# CTHT_0008000, Ribosomal RNA-processing protein 40, Chaetomium thermophilum

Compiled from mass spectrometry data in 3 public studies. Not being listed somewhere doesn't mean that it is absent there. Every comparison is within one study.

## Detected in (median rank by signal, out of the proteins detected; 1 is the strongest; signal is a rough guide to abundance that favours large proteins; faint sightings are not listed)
cultured cells | #2400 of 5000 (1 study)
mycelium | #2500 of 3700 (1 study)

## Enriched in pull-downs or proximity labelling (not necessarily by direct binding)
SND3-TwinStrep/CCDC47-FLAG pull-down vs wild-type control pull-down, both in the ribosome-pellet fraction [ribosome-pellet fraction of anti-FLAG pull-downs from Chaetomium thermophilum membranes]: quantified only in SND3/CCDC47 pellet (n=4)